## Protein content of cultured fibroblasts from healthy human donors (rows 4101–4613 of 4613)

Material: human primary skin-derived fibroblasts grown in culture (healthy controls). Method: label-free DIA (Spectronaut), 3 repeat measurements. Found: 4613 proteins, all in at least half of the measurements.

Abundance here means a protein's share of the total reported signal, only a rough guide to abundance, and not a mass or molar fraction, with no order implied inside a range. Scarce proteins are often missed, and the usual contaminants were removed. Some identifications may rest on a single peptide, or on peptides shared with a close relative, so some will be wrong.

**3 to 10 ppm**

- AARS2
- AATF
- ABAT
- ABCC3
- ABLIM3
- ACE
- ACYP2
- ADAMTS1
- ADCY9
- ADGRA2
- AGAP3
- AGPAT4
- AHCTF1
- AKAP11
- AKAP8
- AKAP8L
- AKR7L
- AMDHD2
- AMFR
- ANKHD1
- ANXA10
- AP4S1
- APBB1
- ARB2A
- ARHGAP21
- ARHGAP24
- ARHGAP5
- ARHGEF11
- ARHGEF18
- ARHGEF6
- ARIH2
- ARMC1
- ARMT1
- ARRB1
- ASAP2
- ASF1A
- ASH2L
- ASXL1
- ATG13
- ATM
- ATRX
- AZI2
- B3GALT6
- BAG5
- BCKDHB
- BCL9L
- BCS1L
- BECN1
- BICD1
- BIRC6
- BLOC1S4
- BLOC1S6
- BOD1L1
- BPGM
- BPHL
- BRD3
- BSDC1
- BTAF1
- C6orf120
- CALCOCO2
- CALHM2
- CAMK1
- CAMLG
- CAMSAP2
- CASP6
- CDK2
- CDK2AP1
- CDKN2AIP
- CENPC
- CEP170B
- CGNL1
- CHD3
- CHPF2
- CHUK
- CIP2A
- CIZ1
- CLASP2
- CLEC2B
- CNBP
- CNOT11
- CNOT3
- COBLL1
- COG3
- COIL
- COMMD6
- CORO1A
- CORO2B
- CPNE7
- CPS1
- CRBN
- CTCF
- CUL7
- CUSTOS
- DAGLB
- DCTN6
- DDI2
- DDX19A
- DDX20
- DDX49
- DDX52
- DGAT1
- DHPS
- DHX36
- DNAJC21
- DNAJC25
- DNAJC5
- DOCK11
- DPY30
- DTX3L
- ECSIT
- EED
- EFEMP1
- ELOA
- ENOSF1
- ENTPD4
- EPHB3
- EXT2
- EYA3
- F3
- F8A1
- FAM118B
- FAM120C
- FAM210B
- FARP2
- FASTKD2
- FAT1
- FBN2
- FBXO3
- FBXO38
- FCHO2
- FLAD1
- FMR1
- FOSL2
- FOXRED1
- FRYL
- FZD1
- GABPA
- GANC
- GCAT
- GDAP1
- GEMIN7
- GID8
- GNA12
- GNG5
- GPATCH8
- GPCPD1
- GPT2
- GTF3C1
- HAX1
- HDAC3
- HDHD2
- HDHD5
- HEATR5A
- HEATR5B
- HECTD3
- HMBS
- HPS5
- HSD3B7
- HYI
- IBA57
- ICAM1
- IDH3G
- IFT20
- IGF2BP3
- IGSF10
- IL6ST
- INPP5F
- INPPL1
- INTS13
- INTS3
- IRS1
- ISOC1
- ITGB3
- ITPR2
- ITPRID2
- JMJD6
- KANK1
- KCMF1
- KDM1B
- KDM3B
- KIAA1217
- KIF3A
- KNTC1
- KRI1
- LAMA4
- LARP6
- LGALS3BP
- LIMD1
- LPCAT2
- LPGAT1
- LRCH4
- LRRC41
- LURAP1L
- LYAR
- MAEA
- MAGED1
- MAK16
- MALT1
- MANBAL
- MAP3K7
- MAPRE2
- MARK2
- MARK3
- MB21D2
- MBD1
- MBNL1
- MDFIC
- MECR
- MED12
- MED15
- METTL1
- METTL14
- MGMT
- MOCS3
- MPHOSPH10
- MPV17
- MRPL30
- MRPL33
- MRPS10
- MRPS14
- MRTFA
- MTFR1L
- MTMR9
- MYCBP2
- NAA35
- NAA40
- NAB2
- NAPRT
- NBEA
- NECAP1
- NEDD4
- NF1
- NFKB2
- NFYC
- NOM1
- NPR2
- NR2C2AP
- NSUN4
- NT5DC1
- NUBP1
- NUP188
- OBSL1
- OSBPL1A
- OSBPL2
- OXR1
- OXSM
- PAK1
- PALM
- PALS1
- PAM16
- PANK2
- PARL
- PARP14
- PCCB
- PCDHGA11
- PDP1
- PDXP
- PDZD8
- PEX3
- PEX5
- PHACTR2
- PHIP
- PHLDA1
- PHYHD1
- PI4K2B
- PIK3CA
- PIK3R2
- PIP4P1
- PJA2
- PLCB4
- PLIN2
- PLSCR4
- POLD1
- POLR2I
- PPP1R10
- PPP2R1B
- PPP6R1
- PRKAB2
- PRKCD
- PRKCI
- PRORP
- PSMB10
- PSMG4
- PTGR2
- PTPMT1
- PTPN2
- PXMP2
- PYROXD2
- RAB3D
- RABGAP1L
- RACGAP1
- RAP2C
- RAPGEF2
- RASSF8
- RB1
- RBBP5
- RBM19
- RBM42
- RELCH
- RFC1
- RGN
- RILPL1
- RIMOC1
- RING1
- RINT1
- RIOK2
- RLIG1
- RMDN2
- RNASEH2B
- RNF170
- RNF214
- ROMO1
- RPRD2
- RRAGC
- RRM2B
- RSF1
- RSRC2
- RTN4IP1
- S100A14
- SAAL1
- SACS
- SAMD4B
- SARM1
- SCAF1
- SCAF11
- SCRN3
- SFT2D1
- SHROOM3
- SIPA1L1
- SIRT3
- SIRT5
- SLC16A7
- SLC20A2
- SLC25A17
- SLC27A3
- SLC2A1
- SLC36A1
- SLC4A7
- SLC7A6
- SLC8A1
- SLC9A7
- SNX21
- SOWAHC
- SP1
- SP3
- SPAST
- SPATS2
- SPC25
- SPIRE1
- SPR
- ST13
- STAG1
- STAG2
- STARD5
- STEAP2
- STOML1
- SUFU
- SUMO3
- SVIL
- SYDE1
- SYNE3
- TAB2
- TAF10
- TAF6
- TANC1
- TARS2
- TBC1D2
- TBC1D24
- TBCE
- TBL1X
- TCF12
- TEP1
- TERF2
- TFCP2
- TGFBR1
- TGFBR3
- TKFC
- TMEM120A
- TMEM128
- TMEM209
- TMEM231
- TMEM256
- TMUB1
- TNFAIP2
- TNPO3
- TNS2
- TOR2A
- TOX4
- TRAPPC9
- TRIM16
- TRIM27
- TRIM32
- TRIM38
- TRMT1
- TRMT11
- TSC1
- TSC2
- TSC22D4
- TSPYL5
- TSR3
- TTC3
- TTI1
- TUT7
- TXNDC15
- UBE2F
- UBE2G1
- UBQLN4
- UBR1
- UBR5
- UEVLD
- UHRF1
- UNC93B1
- UPF3A
- UQCC2
- USP11
- UTP14A
- UTP3
- UTP6
- UXS1
- VAMP4
- VAV2
- VIPAS39
- VIRMA
- VPS13C
- VPS37A
- VPS37B
- WASF1
- WASF3
- WASHC2A
- WDR47
- WDR6
- WDR91
- XAB2
- XIAP
- XPO6
- XRCC4
- YTHDC2
- ZBED1
- ZC2HC1A
- ZC3H11A
- ZC3H13
- ZC3H4
- ZFAND2B
- ZMYND11
- ZNF281
- ZWILCH
- ZZEF1

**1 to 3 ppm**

- ACAD10
- ADCY7
- AFF4
- AMOTL2
- ARID1B
- BORCS6
- BRAT1
- CARMIL1
- CDC37L1
- CELF2
- CEP44
- CGREF1
- CLGN
- COQ8B
- CPNE8
- CRADD
- DCAF1
- DHX8
- DNAJC17
- DYNC2H1
- ENPP2
- ERCC5
- FADS3
- FAM241A
- FAM53C
- GALM
- GIMAP4
- H3-3A
- HEATR6
- IFIT3
- INTS2
- KIFAP3
- LSAMP
- MALSU1
- MARCKSL1
- MFAP4
- MINK1
- MORC2
- MRTFB
- MTURN
- N4BP1
- NCS1
- NEO1
- NSMCE2
- NUP42
- OCIAD2
- OTUD7B
- PNPLA4
- PRKCE
- RBM45
- RGS20
- SAV1
- SLC1A3
- SLC35A1
- SNUPN
- SS18
- STAT5B
- THBD
- TSPYL1
- UBXN2A
- UBXN8
- ZNF330

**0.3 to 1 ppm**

- CUEDC1
- DCP1B
- IFT56
- ZMYM4